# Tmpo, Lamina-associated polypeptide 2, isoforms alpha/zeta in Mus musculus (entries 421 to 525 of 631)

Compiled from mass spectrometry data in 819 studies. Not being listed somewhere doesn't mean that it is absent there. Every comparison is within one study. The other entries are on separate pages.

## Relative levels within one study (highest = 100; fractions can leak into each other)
• liver 100, kidney 93, brain 57
• lung 100, large intestine 86, liver 76, bone marrow 75, down to heart 30
• paw skin 100, sciatic nerve 79, dorsal root ganglion 48, dorsal spinal cord 30
• fractions of neural stem cells: nucleus 100, whole 39, cytosol 1
• cerebellum 100, olfactory bulb 40, tectum 30, septum 26, down to hippocampus 18
• fractions of 4T1 cells: 2800 g pellet 100, large extracellular vesicles 93, small extracellular vesicles 53, blebbisomes 44, down to motile vesicles 14

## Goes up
• trametinib plus nintedanib (7 days) vs untreated, in secreted proteins in concentrated culture supernatant of mouse 9091 pancreatic cancer cells: 2.2-fold (n=3)
• blastocyst vs full-grown oocyte, in blastocysts from C57BL/6J female x PWK/PhJ male mice, cultured in vitro from 8-cell embryos vs full-grown oocytes of C57BL/6J female mice: 16-fold (n=2)
• mTOR inhibitor (5 days) vs normal E4.5, in single pre-implantation mouse embryos: 1.5-fold (n=4)
• Zbed6 knockout vs wild type, in C2C12 mouse myoblast cells: 1.6-fold
• DSS colitis day 80 vs healthy, in decellularized extracellular matrix of colon from mice: 3.1-fold (n=5)
• wild-type C. rodentium-attached cells (6 dpi) vs uninfected, in EpCAM+ colonic epithelial cells sorted from distal colon of C57BL/6 mice: 1.4-fold (n=3)
• EGF + bFGF vs bFGF alone (10-day culture), in astrocytes cultured from postnatal cerebral cortex of C57BL/6J mice: 1.7-fold (n=4)
• CYLD-deficient vs wild-type, day 4 of reprogramming, in mouse embryonic fibroblasts and early iPSC colonies during reprogramming with Yamanaka factors: 1.5-fold (n=3)
• 4 weeks high-fat diet then 4 weeks chow vs 8 weeks regular chow, in epididymal visceral white adipose tissue of mice: 1.6-fold (n=5)
• 72 h vs 0 h, in mouse embryonic stem cell-derived gastruloids: 1.6-fold (n=3)
• 96 h vs 0 h, in mouse embryonic stem cell-derived gastruloids: 1.6-fold (n=3)
• 120 h vs 0 h, in mouse embryonic stem cell-derived gastruloids: 1.8-fold (n=3)
• transfected Kdo2-lipid A (1 ng/mL, 24 h) vs untreated, in immortalized bone-marrow-derived macrophages from mice: 1.8-fold (n=3)
• extracellular lipid IVa vs extracellular Kdo2-lipid A (1 ng/mL, 24 h), in immortalized bone-marrow-derived macrophages from mice: 1.6-fold (n=3)
• wild-type Citrobacter rodentium infection vs uninfected, in intestinal epithelial cells isolated from the colon of mice: 1.3-fold (n=2)
• unilateral ureteral obstruction vs sham operation, in kidney of adult mice: 6.1-fold (n=5)
• hepatocyte-specific HyD-LIR-Venus expression (Alb-Cre) vs HyD-LIR flox/flox control without Cre, in livers of 5-week-old HyD-LIR flox/flox mice: 2.1-fold
• CDAHFD vs regular chow, in liver of mice: 1.5-fold (n=6)
• CCl4 vs olive oil control, in liver of male C57BL/6 mice: 1.6-fold (n=3)
• MYC-driven hepatocellular carcinoma (MYC on) vs normal liver (MYC off), in liver of LAP-tTA/tetO-MYC mice: 3.3-fold (n=9)
• NRF1 knockout vs control, in liver of adult C57BL/6 mice: 2.3-fold (n=12)
• hepatocyte-specific Atg7 knockout vs control, in cytoplasmic fraction of livers from 3-month-old C57BL/6 mice: 2.8-fold
• hepatocyte Atg7 knockout with p62 S351A vs control, in cytoplasmic fraction of livers from 3-month-old C57BL/6 mice: 2-fold
• hepatocyte Atg7 knockout with p62 T352A vs control, in cytoplasmic fraction of livers from 3-month-old C57BL/6 mice: 1.6-fold
• 4F mini-oocytes (day 21) vs in vivo fully grown oocytes, in oocyte-like cells (mini-oocytes) induced in culture from mouse embryonic stem cells vs fully grown oocytes collected from ovaries of mice: 3.3-fold (n=3)
• 8F mini-oocytes (day 21) vs in vivo fully grown oocytes, in oocyte-like cells (mini-oocytes) induced in culture from mouse embryonic stem cells vs fully grown oocytes collected from ovaries of mice: 3.2-fold (n=3)

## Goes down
• low-quality vs standard-quality feeder layer, medium at 16 h, in conditioned medium of lethally irradiated mouse 3T3-J2 fibroblast feeder cells: 5.7-fold (n=3)
• LPS + IL-4 stimulation vs naive, in primary B cells from mouse lymph nodes, activated in culture: 1.6-fold (n=3)
• activated vs naive, in primary B cells from mouse lymph nodes: 1.6-fold (n=3)
• LPS and IL-4 (24 h) vs naive, in CD19+ B cells sorted from lymph nodes of adult C57BL/6 mice: 2-fold (n=3)
• TLR9 ligand added vs none, in wild-type B cells stimulated with anti-IgM and anti-CD40, in splenic CD23+ B cells from mice, purified and stimulated in vitro: 1.4-fold (n=4)
• TLR9 ligand added vs none, in Rock1 knockout B cells stimulated with anti-IgM and anti-CD40, in splenic CD23+ B cells from mice, purified and stimulated in vitro: 1.4-fold (n=4)
• anti-CD40 + IL-4 (40 h) vs naive, in B cells purified from lymph nodes of adult C57BL/6 mice: 2-fold (n=3)
• anti-IgM (40 h) vs naive, in B cells purified from lymph nodes of adult C57BL/6 mice: 2.1-fold (n=3)
• anti-IgM + anti-CD40 (40 h) vs naive, in B cells purified from lymph nodes of adult C57BL/6 mice: 2.2-fold (n=3)
• anti-IgM + anti-CD40 + IL-4 (40 h) vs naive, in B cells purified from lymph nodes of adult C57BL/6 mice: 2.4-fold (n=3)
• anti-IgM + IL-4 (40 h) vs naive, in B cells purified from lymph nodes of adult C57BL/6 mice: 2.4-fold (n=3)
• Compound 27 Elovl1 inhibitor (7 days) vs vehicle, in membrane fraction of bone marrow cells from INR leukemic mice co-cultured with bone marrow endothelial cells: 2-fold (n=3)
• LPS (48 h) vs untreated, wild type, in bone marrow-derived macrophages from mice: 1.8-fold (n=3)
• leukemia with heterozygous mutant IL7R vs control pro/pre-B cells, in sorted CD45-intermediate B220-intermediate IgM-negative pro- and pre-B cell precursors from bone marrow of mice: 1.8-fold (n=3)
• leukemia with homozygous mutant IL7R vs control pro/pre-B cells, in sorted CD45-intermediate B220-intermediate IgM-negative pro- and pre-B cell precursors from bone marrow of mice: 1.5-fold (n=3)
• CD3/CD28 activation for 48 h vs non-stimulated, empty vector, in primary CD4+ T cells from mice transduced with an empty vector: 1.5-fold (n=4)
• CD3/CD28 stimulation for 48 h vs not stimulated, Foxk1 knockout, in CD8+ T cells from wild-type mice: 1.5-fold (n=4)
• insulin glargine vs vehicle, in Atm knockout, in cerebellum of adult mice: 1.8-fold (n=3)
• RAPIDASH eluate vs sucrose cushion pellet, in ribosome-associated proteins enriched by RAPIDASH from mouse E14 embryonic stem cells vs ribosome-containing sucrose cushion pellet from mouse E14 embryonic stem cells: 1.5-fold (n=3)
• differentiated enterocyte-like state (Wnt inhibition with IWP-2) vs crypt-like state (Wnt stimulation with CHIR99021), in mini-gut organoids grown from mouse Lgr5+ intestinal stem cells in Matrigel: 2-fold (n=3)
• differentiated (Wnt inhibition, IWP-2) vs crypt-like (Wnt stimulation, CHIR99021), in mini-gut organoids grown in Matrigel from mouse Lgr5+ intestinal stem cells: 2.1-fold (n=3)
• 4 weeks vs 1 week of age, in kidney of C57BL/6J mice: 1.8-fold (n=10)
• postnatal day 1 vs embryonic day 15.5, wild type, in whole lenses of postnatal day 1 C57BL/6J mice vs whole lenses of embryonic day 15.5 C57BL/6J mice: 1.7-fold (n=3)
• NPLC0393 vs no NPLC0393, both with CCl4, in liver of male C57BL/6 mice: 1.4-fold (n=3)
• 4 weeks vs 1 week of age, in liver of C57BL/6J mice: 1.5-fold (n=10)
• p62 T352A knock-in vs p62 wild type, both with hepatocyte Atg7 knockout, in cytoplasmic fraction of livers from 3-month-old C57BL/6 mice: 2.4-fold
• IgE, IL-4 and IL-33 vs untreated, in cultured primary mouse mast cells: 2-fold (n=4)
• valinomycin vs vehicle, in mouse NIH-3T3 fibroblasts: 1.8-fold (n=3)
• cycloheximide vs control, in mouse NIH/3T3 fibroblasts: 1.6-fold (n=4)
• postnatal day 15 vs day 10, in oocytes isolated from mouse ovaries: 2.5-fold (n=6)
• postnatal day 21 vs day 15, in oocytes isolated from mouse ovaries: 1.6-fold (n=6)
• beta-cell Vps41 knockout vs floxed control, in pancreatic islets of female mice: 1.8-fold (n=3)
• beta-cell Atg7 knockout vs littermate control, in islets of Langerhans from young adult mice: 1.4-fold (n=3)
• 24 h 2D culture of primary hepatocytes vs whole liver, in primary hepatocytes isolated from liver of adult male C57BL/6NTac mice and 2D-cultured vs liver of adult male C57BL/6NTac mice: 2.4-fold (n=8)

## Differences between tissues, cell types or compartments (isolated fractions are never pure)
• MoVes vs small EVs, in extracellular vesicles from mouse 4T1 breast cancer cells: 2.9-fold lower (n=3)
• MoVes vs large EVs, in extracellular vesicles from mouse 4T1 breast cancer cells: 6.7-fold lower (n=3)
• brain capillary fraction vs whole brain lysate, in Mus musculus: 4.1-fold higher (n=4)
• isolated brain endothelial cells vs full brain tissue, in Mus musculus: 5.1-fold higher (n=4)
• cerebellum vs hippocampus, males, in Mus musculus synaptic membranes: 3.1-fold higher (n=4)
• cerebellum vs frontal cortex, in Mus musculus: 4.1-fold higher (n=8)
• dentate gyrus granule cells vs CA pyramidal cells, in Mus musculus: 2-fold higher (n=2)
• dorsal spinal cord vs dorsal root ganglia, in Mus musculus: 1.6-fold lower (n=6)
• crypt region (Paneth cell-enriched) vs villi, in laser-capture microdissected regions of mouse small intestine: 2.4-fold higher (n=3)
• crypt region (Paneth cell-enriched) vs smooth muscle, in laser-capture microdissected regions of mouse small intestine: 2.7-fold higher (n=3)
• kidney vs brain, in Mus musculus: 1.6-fold higher (n=2)
• abscess vs cortex, 4 days post infection, in Mus musculus: 2.3-fold higher (n=3)
• left atrium vs left ventricle, in heart tissue of mice: 1.6-fold higher (n=3)
• liver vs brain, in Mus musculus: 1.7-fold higher (n=2)
• lung vs liver, ZT10, in Mus musculus nuclear extract: 3.3-fold higher (n=3)
• nucleus vs whole cell input, in mouse neural stem cells: 2.6-fold higher (n=4)
• nucleus vs cytosol, in mouse neural stem cells: 79-fold higher (n=4)
• pDC vs cDC1, in Mus musculus: 1.6-fold lower (n=4)
• podocytes vs endothelial cells, in Mus musculus: 4-fold lower (n=5)
• outer nuclear layer vs photoreceptor segments, in control mice, in Mus musculus: 2.7-fold higher (n=6)
• TIS vs parental cell lysate, in Mus musculus T-cell blasts: 120-fold lower (n=3)
• exosomes vs parental cell lysate, in Mus musculus T-cell blasts: 340-fold lower (n=3)
• TIS vs parental cell lysate, in Mus musculus T-cell blasts: 200-fold lower (n=3)
• exosomes vs parental cell lysate, in Mus musculus T-cell blasts: 30-fold lower (n=3)
• tendon vs central muscle, in soleus muscle of mice, dissected into parts: 2.6-fold higher (n=4)
• tendon vs muscle-tendon junction, in soleus muscle of mice, dissected into parts: 2.2-fold higher (n=4)
• thymus vs spleen, in Mus musculus: 1.6-fold lower (n=3)

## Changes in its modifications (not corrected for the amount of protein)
• S155 phosphorylation (Q61033): dexamethasone vs untreated, both unstimulated, in mouse 3T3-L1 adipocytes differentiated in culture: 3.4-fold higher (n=4)
• S155 phosphorylation (Q61033): ruxolitinib and EPO vs EPO alone, wild-type JAK2, in mouse Ba/F3 pro-B cells expressing JAK2: 2.5-fold higher (n=4)
• S155 phosphorylation (Q61029): quizartinib (24 h) vs untreated, in mouse Ba/F3 cells expressing FLT3-ITD with the insertion in the juxtamembrane domain: 7-fold higher (n=4)
• S155 phosphorylation (Q61033): HBSS starvation (1 h) vs fed DMEM, in ULK1-re-expressing cells, in ULK1/ULK2 double knockout mouse embryonic fibroblasts: 1.9-fold higher (n=5)
• S155 phosphorylation (Q61033): 4OHT induction of cRAF-ErT2 (2 h) vs non-induced, both with DMSO, in Erk1-knockout, Erk2-null mouse embryonic stem cells expressing analogue-sensitive Erk2 Q103A and inducible cRAF-ErT2: 2.6-fold lower (n=3)
• S155 phosphorylation (Q61029-3): pilocarpine-induced status epilepticus vs mock treatment, both 4 h after, diazepam given to both, in hippocampus of adult male C57BL/6N mice: 1.8-fold lower (n=4)
• S155 phosphorylation (Q61029-3): Fgfr2 lacking exon 18 vs full-length Fgfr2, in mouse NMuMG mammary epithelial cells stably expressing the indicated construct: 1.6-fold lower (n=4)
• S157 phosphorylation (Q61033): dexamethasone vs untreated, both insulin-stimulated, in mouse 3T3-L1 adipocytes differentiated in culture: 2.9-fold higher (n=4)
• S157 phosphorylation (Q61033): TNF vs untreated, both insulin-stimulated, in mouse 3T3-L1 adipocytes differentiated in culture: 1.8-fold higher (n=4)
• S157 phosphorylation (Q61033): dexamethasone vs untreated, both unstimulated, in mouse 3T3-L1 adipocytes differentiated in culture: 2.7-fold higher (n=4)
• S157 phosphorylation (Q61033): antimycin A vs untreated, both unstimulated, in mouse 3T3-L1 adipocytes differentiated in culture: 1.8-fold higher (n=4)
• S157 phosphorylation (Q61033): ruxolitinib and EPO vs EPO alone, wild-type JAK2, in mouse Ba/F3 pro-B cells expressing JAK2: 2.3-fold higher (n=4)